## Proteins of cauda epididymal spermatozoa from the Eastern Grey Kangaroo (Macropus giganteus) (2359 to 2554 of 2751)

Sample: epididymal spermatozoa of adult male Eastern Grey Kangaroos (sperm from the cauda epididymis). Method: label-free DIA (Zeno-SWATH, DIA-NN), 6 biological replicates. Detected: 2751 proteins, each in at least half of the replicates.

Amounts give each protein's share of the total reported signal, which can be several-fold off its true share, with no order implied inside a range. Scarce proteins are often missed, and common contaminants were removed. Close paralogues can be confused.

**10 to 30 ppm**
{"gene_name": "A0A4X2JXI9", "protein_id": "A0A4X2JXI9", "protein": "Diacylglycerol kinase", "matched_species": "Vombatus ursinus"}
{"gene_name": "ACAD10", "protein_id": "A0A4X2MAD6", "protein": "Acyl-CoA dehydrogenase family member 10", "matched_species": "Vombatus ursinus"}
{"gene_name": "ACBD3", "protein_id": "A0A6P5JU79", "protein": "Golgi resident protein GCP60", "matched_species": "Phascolarctos cinereus"}
{"gene_name": "ACTL6A", "protein_id": "A0A4X2L2F6", "protein": "Actin-like protein 6A", "matched_species": "Vombatus ursinus"}
{"gene_name": "AFDN", "protein_id": "A0A6P5IV66", "protein": "Afadin", "matched_species": "Phascolarctos cinereus"}
{"gene_name": "AGO2", "protein_id": "A0A4X2LSF7", "protein": "Protein argonaute-2", "matched_species": "Vombatus ursinus"}
{"gene_name": "AGPS", "protein_id": "A0A4X2LLK6", "protein": "Alkylglycerone-phosphate synthase", "matched_species": "Vombatus ursinus"}
{"gene_name": "ALG3", "protein_id": "A0A4X2M1S0", "protein": "Dol-P-Man:Man(5)GlcNAc(2)-PP-Dol alpha-1,3-mannosyltransferase", "matched_species": "Vombatus ursinus"}
{"gene_name": "AMT", "protein_id": "A0A4X2LIF5", "protein": "Aminomethyltransferase", "matched_species": "Vombatus ursinus"}
{"gene_name": "ANK1", "protein_id": "A0A4X2KRM1", "protein": "Ankyrin-1", "matched_species": "Vombatus ursinus"}
{"gene_name": "ANK3", "protein_id": "A0A6P5L702", "protein": "Ankyrin-3 isoform X1", "matched_species": "Phascolarctos cinereus"}
{"gene_name": "AOX1", "protein_id": "A0A6P5K5I4", "protein": "aldehyde oxidase", "matched_species": "Phascolarctos cinereus"}
{"gene_name": "AP1M1", "protein_id": "A0A4X2KVL2", "protein": "AP-1 complex subunit mu-1", "matched_species": "Vombatus ursinus"}
{"gene_name": "API5", "protein_id": "A0A4X2L0Q4", "protein": "Apoptosis inhibitor 5", "matched_species": "Vombatus ursinus"}
{"gene_name": "ARF5", "protein_id": "A0A6P5LPZ3", "protein": "ADP-ribosylation factor", "matched_species": "Phascolarctos cinereus"}
{"gene_name": "ARFGEF2", "protein_id": "A0A4X2JMX0", "protein": "ARF guanine nucleotide exchange factor 2", "matched_species": "Vombatus ursinus"}
{"gene_name": "ARFRP1", "protein_id": "A0A4X2L188", "protein": "ADP-ribosylation factor-related protein 1", "matched_species": "Vombatus ursinus"}
{"gene_name": "ARRB1", "protein_id": "A0A4X2LJP5", "protein": "Beta-arrestin-1", "matched_species": "Vombatus ursinus"}
{"gene_name": "ASPSCR1", "protein_id": "A0A6P5LEH6", "protein": "Tether containing UBX domain for GLUT4 isoform X1", "matched_species": "Phascolarctos cinereus"}
{"gene_name": "ATAT1", "protein_id": "A0A4X2JUN9", "protein": "Alpha-tubulin N-acetyltransferase 1", "matched_species": "Vombatus ursinus"}
{"gene_name": "ATG5", "protein_id": "A0A4X2KUN1", "protein": "Autophagy protein 5", "matched_species": "Vombatus ursinus"}
{"gene_name": "ATOX1", "protein_id": "A0A6P5ICM1", "protein": "Copper transport protein ATOX1", "matched_species": "Phascolarctos cinereus"}
{"gene_name": "ATP13A4", "protein_id": "A0A6P5IGR0", "protein": "Cation-transporting ATPase", "matched_species": "Phascolarctos cinereus"}
{"gene_name": "C3", "protein_id": "A0A6P5J0Y8", "protein": "Complement C3", "matched_species": "Phascolarctos cinereus"}
{"gene_name": "CCDC25", "protein_id": "A0A4X2K042", "protein": "Coiled-coil domain-containing protein 25", "matched_species": "Vombatus ursinus"}
{"gene_name": "CD2AP", "protein_id": "A0A6P5L1S4", "protein": "CD2-associated protein", "matched_species": "Phascolarctos cinereus"}
{"gene_name": "CDH1", "protein_id": "A0A6P5KJF4", "protein": "Cadherin-1", "matched_species": "Phascolarctos cinereus"}
{"gene_name": "CDIPT", "protein_id": "A0A4X2KR07", "protein": "CDP-diacylglycerol--inositol 3-phosphatidyltransferase", "matched_species": "Vombatus ursinus"}
{"gene_name": "CDS1", "protein_id": "A0A4X2M782", "protein": "Phosphatidate cytidylyltransferase", "matched_species": "Vombatus ursinus"}
{"gene_name": "CELF1", "protein_id": "A0A4X2KLN1", "protein": "CUGBP Elav-like family member 1", "matched_species": "Vombatus ursinus"}
{"gene_name": "CFAP100", "protein_id": "A0A6P5JRB3", "protein": "Cilia- and flagella-associated protein 100", "matched_species": "Phascolarctos cinereus"}
{"gene_name": "CHAD", "protein_id": "A0A6P5J4N2", "protein": "Chondroadherin", "matched_species": "Phascolarctos cinereus"}
{"gene_name": "CLIC4", "protein_id": "A0A4X2M1J6", "protein": "Chloride intracellular channel protein", "matched_species": "Vombatus ursinus"}
{"gene_name": "CLPB", "protein_id": "A0A4X2LYX6", "protein": "Mitochondrial disaggregase", "matched_species": "Vombatus ursinus"}
{"gene_name": "CMAS", "protein_id": "A0A4X2LBA0", "protein": "N-acylneuraminate cytidylyltransferase", "matched_species": "Vombatus ursinus"}
{"gene_name": "COG5", "protein_id": "A0A4X2KWS0", "protein": "Conserved oligomeric Golgi complex subunit 5", "matched_species": "Vombatus ursinus"}
{"gene_name": "COG7", "protein_id": "A0A4X2LB53", "protein": "Conserved oligomeric Golgi complex subunit 7", "matched_species": "Vombatus ursinus"}
{"gene_name": "COL14A1", "protein_id": "A0A6P5IPT5", "protein": "Collagen alpha-1(XIV) chain", "matched_species": "Phascolarctos cinereus"}
{"gene_name": "COPG2", "protein_id": "A0A4X2L7I3", "protein": "Coatomer subunit gamma", "matched_species": "Vombatus ursinus"}
{"gene_name": "COQ7", "protein_id": "A0A4X2K5V2", "protein": "", "matched_species": "Vombatus ursinus"}
{"gene_name": "COQ8A", "protein_id": "A0A6P5JY19", "protein": "Atypical kinase COQ8A, mitochondrial", "matched_species": "Phascolarctos cinereus"}
{"gene_name": "CORO1B", "protein_id": "A0A4X2MCN7", "protein": "Coronin", "matched_species": "Vombatus ursinus"}
{"gene_name": "CRK", "protein_id": "A0A6P5LZ93", "protein": "Adapter molecule crk", "matched_species": "Phascolarctos cinereus"}
{"gene_name": "CYSTM1", "protein_id": "A0A4X2KK37", "protein": "Cysteine-rich and transmembrane domain-containing protein 1", "matched_species": "Vombatus ursinus"}
{"gene_name": "DAP3", "protein_id": "A0A6P5KNQ2", "protein": "Small ribosomal subunit protein mS29", "matched_species": "Phascolarctos cinereus"}
{"gene_name": "DCTN4", "protein_id": "A0A4X2KK65", "protein": "Dynactin subunit 4", "matched_species": "Vombatus ursinus"}
{"gene_name": "DDX17", "protein_id": "A0A4X2K4A5", "protein": "RNA helicase", "matched_species": "Vombatus ursinus"}
{"gene_name": "DNAJC28", "protein_id": "A0A4X2K667", "protein": "DnaJ heat shock protein family (Hsp40) member C28", "matched_species": "Vombatus ursinus"}
{"gene_name": "DOCK8", "protein_id": "A0A4X2KIM5", "protein": "Dedicator of cytokinesis 8", "matched_species": "Vombatus ursinus"}
{"gene_name": "EFCAB2", "protein_id": "A0A6P5JU42", "protein": "EF-hand calcium-binding domain-containing protein 2 isoform X1", "matched_species": "Phascolarctos cinereus"}
{"gene_name": "EIF2B1", "protein_id": "A0A4X2JZE5", "protein": "Translation initiation factor eIF2B subunit alpha", "matched_species": "Vombatus ursinus"}
{"gene_name": "EIF3G", "protein_id": "A0A4X2MFR7", "protein": "Eukaryotic translation initiation factor 3 subunit G", "matched_species": "Vombatus ursinus"}
{"gene_name": "EIF3H", "protein_id": "A0A4X2LNN8", "protein": "Eukaryotic translation initiation factor 3 subunit H", "matched_species": "Vombatus ursinus"}
{"gene_name": "EMC2", "protein_id": "A0A4X2KN23", "protein": "ER membrane protein complex subunit 2", "matched_species": "Vombatus ursinus"}
{"gene_name": "EMC6", "protein_id": "A0A6P5INJ1", "protein": "ER membrane protein complex subunit 6", "matched_species": "Phascolarctos cinereus"}
{"gene_name": "EPB41L2", "protein_id": "A0A6P5KCH1", "protein": "Band 4.1-like protein 2 isoform X11", "matched_species": "Phascolarctos cinereus"}
{"gene_name": "EPX", "protein_id": "A0A4X2L956", "protein": "Eosinophil peroxidase", "matched_species": "Vombatus ursinus"}
{"gene_name": "ERAP1", "protein_id": "A0A4X2KH17", "protein": "Aminopeptidase", "matched_species": "Vombatus ursinus"}
{"gene_name": "ERGIC2", "protein_id": "A0A4X2KAW7", "protein": "Endoplasmic reticulum-Golgi intermediate compartment protein", "matched_species": "Vombatus ursinus"}
{"gene_name": "EXOC2", "protein_id": "A0A4X2K7T7", "protein": "Exocyst complex component 2", "matched_species": "Vombatus ursinus"}
{"gene_name": "EXOC3", "protein_id": "A0A4X2LWM3", "protein": "Exocyst complex component 3", "matched_species": "Vombatus ursinus"}
{"gene_name": "EXOC7", "protein_id": "A0A4X2KQ96", "protein": "Exocyst complex component 7", "matched_species": "Vombatus ursinus"}
{"gene_name": "EXOG", "protein_id": "A0A6P5J5J8", "protein": "Nuclease EXOG, mitochondrial", "matched_species": "Phascolarctos cinereus"}
{"gene_name": "FAM114A2", "protein_id": "A0A4X2K4F6", "protein": "Family with sequence similarity 114 member A2", "matched_species": "Vombatus ursinus"}
{"gene_name": "FDFT1", "protein_id": "A0A4X2KLV8", "protein": "Squalene synthase", "matched_species": "Vombatus ursinus"}
{"gene_name": "FGGY", "protein_id": "A0A4X2KM16", "protein": "FGGY carbohydrate kinase domain-containing protein", "matched_species": "Vombatus ursinus"}
{"gene_name": "FRZB", "protein_id": "A0A4X2LFP0", "protein": "Secreted frizzled-related protein 3", "matched_species": "Vombatus ursinus"}
{"gene_name": "FUBP1", "protein_id": "A0A4X2KYI6", "protein": "Far upstream element-binding protein 1", "matched_species": "Vombatus ursinus"}
{"gene_name": "FUT9", "protein_id": "A0A4X2KAH6", "protein": "Fucosyltransferase", "matched_species": "Vombatus ursinus"}
{"gene_name": "GALNS", "protein_id": "A0A4X2LPH7", "protein": "N-acetylgalactosamine-6-sulfatase", "matched_species": "Vombatus ursinus"}
{"gene_name": "GAPVD1", "protein_id": "A0A6P5IMB2", "protein": "GTPase-activating protein and VPS9 domain-containing protein 1", "matched_species": "Phascolarctos cinereus"}
{"gene_name": "GAR1", "protein_id": "A0A4X2KBI6", "protein": "H/ACA ribonucleoprotein complex subunit", "matched_species": "Vombatus ursinus"}
{"gene_name": "GMPPA", "protein_id": "A0A4X2LHU6", "protein": "GDP-mannose pyrophosphorylase A", "matched_species": "Vombatus ursinus"}
{"gene_name": "GRB2", "protein_id": "A0A4X2KZQ7", "protein": "Growth factor receptor-bound protein 2", "matched_species": "Vombatus ursinus"}
{"gene_name": "GRK2", "protein_id": "A0A4X2MFB5", "protein": "G protein-coupled receptor kinase", "matched_species": "Vombatus ursinus"}
{"gene_name": "HDLBP", "protein_id": "A0A6P5KJ61", "protein": "Vigilin", "matched_species": "Phascolarctos cinereus"}
{"gene_name": "HIP1", "protein_id": "A0A4X2K576", "protein": "Huntingtin-interacting protein 1-related protein", "matched_species": "Vombatus ursinus"}
{"gene_name": "HNRNPC", "protein_id": "A0A6P5LQK4", "protein": "Heterogeneous nuclear ribonucleoproteins C1/C2 isoform X1", "matched_species": "Phascolarctos cinereus"}
{"gene_name": "HUWE1", "protein_id": "A0A6P5JVS7", "protein": "LOW QUALITY PROTEIN: E3 ubiquitin-protein ligase HUWE1", "matched_species": "Phascolarctos cinereus"}
{"gene_name": "IMPDH2", "protein_id": "A0A6P5L8K9", "protein": "Inosine-5'-monophosphate dehydrogenase", "matched_species": "Phascolarctos cinereus"}
{"gene_name": "KCTD21", "protein_id": "A0A6P5KKL8", "protein": "BTB/POZ domain-containing protein KCTD21", "matched_species": "Phascolarctos cinereus"}
{"gene_name": "KDM1A", "protein_id": "A0A4X2MB38", "protein": "Lysine-specific histone demethylase", "matched_species": "Vombatus ursinus"}
{"gene_name": "KIAA1257", "protein_id": "A0A6P5JRJ3", "protein": "Uncharacterized protein KIAA1257 homolog isoform X1", "matched_species": "Phascolarctos cinereus"}
{"gene_name": "KPNA3", "protein_id": "A0A4X2M2X5", "protein": "Importin subunit alpha", "matched_species": "Vombatus ursinus"}
{"gene_name": "LAMTOR3", "protein_id": "A0A4X2LQA1", "protein": "Ragulator complex protein LAMTOR3", "matched_species": "Vombatus ursinus"}
{"gene_name": "LAS1L", "protein_id": "A0A6P5IWC1", "protein": "Ribosomal biogenesis protein LAS1L isoform X1", "matched_species": "Phascolarctos cinereus"}
{"gene_name": "LEXM", "protein_id": "A0A6P5JGP2", "protein": "Lymphocyte expansion molecule isoform X1", "matched_species": "Phascolarctos cinereus"}
{"gene_name": "LGALSL", "protein_id": "A0A4X2L4W1", "protein": "Galectin", "matched_species": "Vombatus ursinus"}
{"gene_name": "LLGL2", "protein_id": "A0A6P5LQC9", "protein": "LLGL scribble cell polarity complex component 2", "matched_species": "Phascolarctos cinereus"}
{"gene_name": "LOC110198396", "protein_id": "A0A6P5J4N5", "protein": "Tubulin gamma chain", "matched_species": "Phascolarctos cinereus"}
{"gene_name": "LOC110200363", "protein_id": "A0A6P5JJM1", "protein": "5'-nucleotidase domain-containing protein 2-like", "matched_species": "Phascolarctos cinereus"}
{"gene_name": "LOC110209746", "protein_id": "A0A6P5KET4", "protein": "Vesicle-associated membrane protein 7", "matched_species": "Phascolarctos cinereus"}
{"gene_name": "LOC110209827", "protein_id": "A0A6P5KHW2", "protein": "Sulfotransferase", "matched_species": "Phascolarctos cinereus"}
{"gene_name": "LOC110213567", "protein_id": "A0A6P5KWD0", "protein": "24-hydroxycholesterol 7-alpha-hydroxylase", "matched_species": "Phascolarctos cinereus"}
{"gene_name": "LOC110214670", "protein_id": "A0A6P5L3L1", "protein": "Serpin B4-like", "matched_species": "Phascolarctos cinereus"}
{"gene_name": "LOC110218358", "protein_id": "A0A6P5LF04", "protein": "Uncharacterized protein LOC110218358 isoform X1", "matched_species": "Phascolarctos cinereus"}
{"gene_name": "LOC110219893", "protein_id": "A0A6P5LSI8", "protein": "Golgi pH regulator", "matched_species": "Phascolarctos cinereus"}
{"gene_name": "LOC110221504", "protein_id": "A0A6P5M0V6", "protein": "L-serine deaminase", "matched_species": "Phascolarctos cinereus"}
{"gene_name": "LOC114024846", "protein_id": "A0A4X2LLF6", "protein": "Cytochrome P450 family 4 subfamily B member 1", "matched_species": "Vombatus ursinus"}
{"gene_name": "LOC114029823", "protein_id": "A0A4X2KJ02", "protein": "Peptidase S1 domain-containing protein", "matched_species": "Vombatus ursinus"}
{"gene_name": "LOC114032017", "protein_id": "A0A4X2LR15", "protein": "Ubiquitin-like modifier-activating enzyme 1", "matched_species": "Vombatus ursinus"}
{"gene_name": "LOC114042980", "protein_id": "A0A4X2JQM7", "protein": "Exopolyphosphatase PRUNE1", "matched_species": "Vombatus ursinus"}
{"gene_name": "LOC114053731", "protein_id": "A0A4X2JQK0", "protein": "SSD domain-containing protein", "matched_species": "Vombatus ursinus"}
{"gene_name": "LRRC8B", "protein_id": "A0A4X2JV92", "protein": "Volume-regulated anion channel subunit LRRC8D", "matched_species": "Vombatus ursinus"}
{"gene_name": "MAP2K2", "protein_id": "A0A4X2ME47", "protein": "Dual specificity mitogen-activated protein kinase kinase 2", "matched_species": "Vombatus ursinus"}
{"gene_name": "MAP4", "protein_id": "A0A6P5L9L5", "protein": "Microtubule-associated protein", "matched_species": "Phascolarctos cinereus"}
{"gene_name": "MIPEP", "protein_id": "A0A4X2LUI8", "protein": "Mitochondrial intermediate peptidase", "matched_species": "Vombatus ursinus"}
{"gene_name": "MMS19", "protein_id": "A0A4X2LKQ2", "protein": "MMS19 nucleotide excision repair protein", "matched_species": "Vombatus ursinus"}
{"gene_name": "MPP2", "protein_id": "A0A4X2KKR7", "protein": "MAGUK p55 scaffold protein 2", "matched_species": "Vombatus ursinus"}
{"gene_name": "MRPL12", "protein_id": "A0A6P5LEV8", "protein": "Large ribosomal subunit protein bL12m", "matched_species": "Phascolarctos cinereus"}
{"gene_name": "MTREX", "protein_id": "A0A4X2LQU1", "protein": "Exosome RNA helicase MTR4", "matched_species": "Vombatus ursinus"}
{"gene_name": "MYO1C", "protein_id": "A0A4X2KFR9", "protein": "Unconventional myosin-Ic", "matched_species": "Vombatus ursinus"}
{"gene_name": "NAAA", "protein_id": "A0A6P5KF06", "protein": "N-acylethanolamine-hydrolyzing acid amidase", "matched_species": "Phascolarctos cinereus"}
{"gene_name": "NAPG", "protein_id": "A0A6P5K9D7", "protein": "Gamma-soluble NSF attachment protein", "matched_species": "Phascolarctos cinereus"}
{"gene_name": "NCALD", "protein_id": "A0A4X2KB85", "protein": "Neurocalcin-delta", "matched_species": "Vombatus ursinus"}
{"gene_name": "NEU1", "protein_id": "A0A6P5J6T3", "protein": "Sialidase-1", "matched_species": "Phascolarctos cinereus"}
{"gene_name": "NHLRC3", "protein_id": "A0A4X2LF79", "protein": "NHL repeat-containing protein 3", "matched_species": "Vombatus ursinus"}
{"gene_name": "NLRX1", "protein_id": "A0A6P5K734", "protein": "NLR family member X1", "matched_species": "Phascolarctos cinereus"}
{"gene_name": "NUB1", "protein_id": "A0A4X2KKA3", "protein": "NEDD8 ultimate buster 1", "matched_species": "Vombatus ursinus"}
{"gene_name": "NUDT21", "protein_id": "A0A6P5IRL7", "protein": "Cleavage and polyadenylation specificity factor subunit 5", "matched_species": "Phascolarctos cinereus"}
{"gene_name": "OSBPL9", "protein_id": "A0A4X2LQ43", "protein": "Oxysterol-binding protein", "matched_species": "Vombatus ursinus"}
{"gene_name": "PCNA", "protein_id": "A0A6P5K6U5", "protein": "DNA sliding clamp PCNA", "matched_species": "Phascolarctos cinereus"}
{"gene_name": "PDZK1", "protein_id": "A0A6P5LLJ1", "protein": "Na(+)/H(+) exchange regulatory cofactor NHE-RF3", "matched_species": "Phascolarctos cinereus"}
{"gene_name": "PICK1", "protein_id": "A0A4X2K3C3", "protein": "PRKCA-binding protein", "matched_species": "Vombatus ursinus"}
{"gene_name": "PISD", "protein_id": "A0A6P5L1Z8", "protein": "Phosphatidylserine decarboxylase proenzyme, mitochondrial", "matched_species": "Phascolarctos cinereus"}
{"gene_name": "PLD3", "protein_id": "A0A6P5JUL0", "protein": "5'-3' exonuclease PLD3", "matched_species": "Phascolarctos cinereus"}
{"gene_name": "PLG", "protein_id": "A0A6P5KCC2", "protein": "Plasminogen", "matched_species": "Phascolarctos cinereus"}
{"gene_name": "POFUT2", "protein_id": "A0A6P5J402", "protein": "GDP-fucose protein O-fucosyltransferase 2", "matched_species": "Phascolarctos cinereus"}
{"gene_name": "PPP4R4", "protein_id": "A0A4X2LY83", "protein": "Serine/threonine-protein phosphatase 4 regulatory subunit 4", "matched_species": "Vombatus ursinus"}
{"gene_name": "PPT1", "protein_id": "A0A4X2JZR4", "protein": "Palmitoyl-protein thioesterase 1", "matched_species": "Vombatus ursinus"}
{"gene_name": "PRKAA1", "protein_id": "A0A4X2JVK3", "protein": "5'-AMP-activated protein kinase catalytic subunit alpha-1", "matched_species": "Vombatus ursinus"}
{"gene_name": "PRKAG1", "protein_id": "A0A6P5IT98", "protein": "5'-AMP-activated protein kinase subunit gamma-1", "matched_species": "Phascolarctos cinereus"}
{"gene_name": "PROM1", "protein_id": "A0A6P5KUN8", "protein": "Prominin-1 isoform X1", "matched_species": "Phascolarctos cinereus"}
{"gene_name": "PTRH2", "protein_id": "A0A6P5KRY7", "protein": "Peptidyl-tRNA hydrolase 2, mitochondrial", "matched_species": "Phascolarctos cinereus"}
{"gene_name": "PTS", "protein_id": "A0A6P5KK97", "protein": "6-pyruvoyl tetrahydrobiopterin synthase", "matched_species": "Phascolarctos cinereus"}
{"gene_name": "PUF60", "protein_id": "A0A4X2MFI1", "protein": "Poly(U)-binding-splicing factor PUF60", "matched_species": "Vombatus ursinus"}
{"gene_name": "RAB3D", "protein_id": "A0A4X2KUN0", "protein": "Ras-related protein Rab-3", "matched_species": "Vombatus ursinus"}
{"gene_name": "RABL6", "protein_id": "A0A6P5JYH4", "protein": "Rab-like protein 6", "matched_species": "Phascolarctos cinereus"}
{"gene_name": "RARS2", "protein_id": "A0A4X2K7W8", "protein": "Probable arginine--tRNA ligase, mitochondrial", "matched_species": "Vombatus ursinus"}
{"gene_name": "RBM47", "protein_id": "A0A4X2KE01", "protein": "RNA-binding protein 47", "matched_species": "Vombatus ursinus"}
{"gene_name": "RMND1", "protein_id": "A0A4X2JYL2", "protein": "Required for meiotic nuclear division 1 homolog", "matched_species": "Vombatus ursinus"}
{"gene_name": "RO60", "protein_id": "A0A4X2KM81", "protein": "RNA-binding protein RO60", "matched_species": "Vombatus ursinus"}
{"gene_name": "RRAGC", "protein_id": "A0A4X2K1X0", "protein": "Ras-related GTP-binding protein", "matched_species": "Vombatus ursinus"}
{"gene_name": "RUFY3", "protein_id": "A0A6P5KI56", "protein": "Protein RUFY3 isoform X1", "matched_species": "Phascolarctos cinereus"}
{"gene_name": "SAAL1", "protein_id": "A0A6P5LRE8", "protein": "Protein SAAL1", "matched_species": "Phascolarctos cinereus"}
{"gene_name": "SAE1", "protein_id": "A0A6P5JIJ6", "protein": "SUMO-activating enzyme subunit 1", "matched_species": "Phascolarctos cinereus"}
{"gene_name": "SARS2", "protein_id": "A0A6P5JI86", "protein": "Serine--tRNA ligase, mitochondrial", "matched_species": "Phascolarctos cinereus"}
{"gene_name": "SDCBP", "protein_id": "A0A6P5LZF2", "protein": "Syntenin-1 isoform X1", "matched_species": "Phascolarctos cinereus"}
{"gene_name": "SEC23A", "protein_id": "A0A4X2LXY5", "protein": "Protein transport protein SEC23", "matched_species": "Vombatus ursinus"}
{"gene_name": "SEH1L", "protein_id": "A0A6P5K8F6", "protein": "Nucleoporin SEH1", "matched_species": "Phascolarctos cinereus"}
{"gene_name": "SELENOT", "protein_id": "A0A6P5JQY3", "protein": "Selenoprotein T", "matched_species": "Phascolarctos cinereus"}
{"gene_name": "SERPIND1", "protein_id": "A0A4X2M4G3", "protein": "Serpin family D member 1", "matched_species": "Vombatus ursinus"}
{"gene_name": "SLC4A4", "protein_id": "A0A4X2KJD7", "protein": "Anion exchange protein", "matched_species": "Vombatus ursinus"}
{"gene_name": "SMARCC2", "protein_id": "A0A4X2M9G9", "protein": "SWI/SNF related BAF chromatin remodeling complex subunit C2", "matched_species": "Vombatus ursinus"}
{"gene_name": "SNRNP200", "protein_id": "A0A4X2LGW3", "protein": "Activating signal cointegrator 1 complex subunit 3", "matched_species": "Vombatus ursinus"}
{"gene_name": "SPICE1", "protein_id": "A0A6P5M2Q5", "protein": "Spindle and centriole-associated protein 1", "matched_species": "Phascolarctos cinereus"}
{"gene_name": "SPTAN1", "protein_id": "A0A6P5IGJ9", "protein": "Spectrin alpha chain, non-erythrocytic 1", "matched_species": "Phascolarctos cinereus"}
{"gene_name": "SRP14", "protein_id": "A0A4X2KG84", "protein": "Signal recognition particle 14 kDa protein", "matched_species": "Vombatus ursinus"}
{"gene_name": "SSRP1", "protein_id": "A0A4X2KBG3", "protein": "FACT complex subunit SSRP1", "matched_species": "Vombatus ursinus"}
{"gene_name": "STAG1", "protein_id": "A0A4X2KNR0", "protein": "Cohesin subunit SA", "matched_species": "Vombatus ursinus"}
{"gene_name": "STT3B", "protein_id": "A0A6P5KW96", "protein": "Dolichyl-diphosphooligosaccharide--protein glycosyltransferase subunit STT3B", "matched_species": "Phascolarctos cinereus"}
{"gene_name": "STX18", "protein_id": "A0A4X2LYQ5", "protein": "Syntaxin-18", "matched_species": "Vombatus ursinus"}
{"gene_name": "STX4", "protein_id": "A0A6P5M346", "protein": "Syntaxin-4", "matched_species": "Phascolarctos cinereus"}
{"gene_name": "STXBP1", "protein_id": "A0A4X2L896", "protein": "Syntaxin-binding protein 1", "matched_species": "Vombatus ursinus"}
{"gene_name": "STXBP3", "protein_id": "A0A6P5LHK1", "protein": "Syntaxin-binding protein 3", "matched_species": "Phascolarctos cinereus"}
{"gene_name": "SUMO1", "protein_id": "A0A4X2KGK2", "protein": "Small ubiquitin-related modifier", "matched_species": "Vombatus ursinus"}
{"gene_name": "TBC1D21", "protein_id": "A0A4X2KWX0", "protein": "TBC1 domain family member 21", "matched_species": "Vombatus ursinus"}
{"gene_name": "TES", "protein_id": "A0A6P5JNK5", "protein": "Testin", "matched_species": "Phascolarctos cinereus"}
{"gene_name": "TIMM29", "protein_id": "A0A4X2KE97", "protein": "Translocase of inner mitochondrial membrane 29", "matched_species": "Vombatus ursinus"}
{"gene_name": "TJP2", "protein_id": "A0A4X2KK52", "protein": "Tight junction protein 2", "matched_species": "Vombatus ursinus"}
{"gene_name": "TMED5", "protein_id": "A0A4X2LJB1", "protein": "Transmembrane p24 trafficking protein 5", "matched_species": "Vombatus ursinus"}
{"gene_name": "TMEM141", "protein_id": "A0A6P5JXR8", "protein": "Transmembrane protein 141 isoform X2", "matched_species": "Phascolarctos cinereus"}
{"gene_name": "TOM1", "protein_id": "A0A4X2K234", "protein": "Target of myb1 membrane trafficking protein", "matched_species": "Vombatus ursinus"}
{"gene_name": "TOP1", "protein_id": "A0A6P5LC18", "protein": "DNA topoisomerase I", "matched_species": "Phascolarctos cinereus"}
{"gene_name": "TPD52L2", "protein_id": "A0A6P5JUZ2", "protein": "Tumor protein D54 isoform X8", "matched_species": "Phascolarctos cinereus"}
{"gene_name": "TPM2", "protein_id": "A0A6P5JH59", "protein": "Tropomyosin beta chain isoform X1", "matched_species": "Phascolarctos cinereus"}
{"gene_name": "TPM4", "protein_id": "A0A6P5J0Z8", "protein": "Tropomyosin alpha-4 chain isoform X2", "matched_species": "Phascolarctos cinereus"}
{"gene_name": "TRAPPC6B", "protein_id": "A0A4X2LMB3", "protein": "Trafficking protein particle complex subunit 6B", "matched_species": "Vombatus ursinus"}
{"gene_name": "TSSK2", "protein_id": "A0A6P5L5X8", "protein": "non-specific serine/threonine protein kinase", "matched_species": "Phascolarctos cinereus"}
{"gene_name": "TTC19", "protein_id": "A0A4X2K9T2", "protein": "Tetratricopeptide repeat protein 19, mitochondrial", "matched_species": "Vombatus ursinus"}
{"gene_name": "TTC38", "protein_id": "A0A6P5JPZ2", "protein": "Tetratricopeptide repeat protein 38", "matched_species": "Phascolarctos cinereus"}
{"gene_name": "TTR", "protein_id": "A0A6P5KR87", "protein": "Transthyretin", "matched_species": "Phascolarctos cinereus"}
{"gene_name": "TUSC3", "protein_id": "A0A4X2K300", "protein": "Tumor suppressor candidate 3", "matched_species": "Vombatus ursinus"}
{"gene_name": "TXNRD1", "protein_id": "A0A6P5JZ30", "protein": "Thioredoxin reductase 1, cytoplasmic", "matched_species": "Phascolarctos cinereus"}
{"gene_name": "U2AF2", "protein_id": "A0A4X2JWF5", "protein": "Splicing factor U2AF subunit", "matched_species": "Vombatus ursinus"}
{"gene_name": "UAP1", "protein_id": "A0A6P5KFD0", "protein": "UDP-N-acetylhexosamine pyrophosphorylase", "matched_species": "Phascolarctos cinereus"}
{"gene_name": "UBA2", "protein_id": "A0A6P5K6Q2", "protein": "SUMO-activating enzyme subunit 2", "matched_species": "Phascolarctos cinereus"}
{"gene_name": "UNC45A", "protein_id": "A0A4X2KA35", "protein": "Unc-45 myosin chaperone A", "matched_species": "Vombatus ursinus"}
{"gene_name": "USE1", "protein_id": "A0A4X2KNA9", "protein": "Vesicle transport protein USE1", "matched_species": "Vombatus ursinus"}
{"gene_name": "USP9X", "protein_id": "A0A6P5ILA4", "protein": "ubiquitinyl hydrolase 1", "matched_species": "Phascolarctos cinereus"}
{"gene_name": "VAC14", "protein_id": "A0A4X2JW30", "protein": "Protein VAC14 homolog", "matched_species": "Vombatus ursinus"}
{"gene_name": "VILL", "protein_id": "A0A6P5IG61", "protein": "LOW QUALITY PROTEIN: villin-like protein", "matched_species": "Phascolarctos cinereus"}
{"gene_name": "VPS16", "protein_id": "A0A4X2LYI2", "protein": "Vacuolar protein sorting-associated protein 16 homolog", "matched_species": "Vombatus ursinus"}
{"gene_name": "VPS26A", "protein_id": "A0A4X2L544", "protein": "VPS26 retromer complex component A", "matched_species": "Vombatus ursinus"}
{"gene_name": "VPS45", "protein_id": "A0A6P5LNJ1", "protein": "Vacuolar protein sorting-associated protein 45", "matched_species": "Phascolarctos cinereus"}
{"gene_name": "ZPR1", "protein_id": "A0A4X2M2L2", "protein": "Zinc finger protein ZPR1", "matched_species": "Vombatus ursinus"}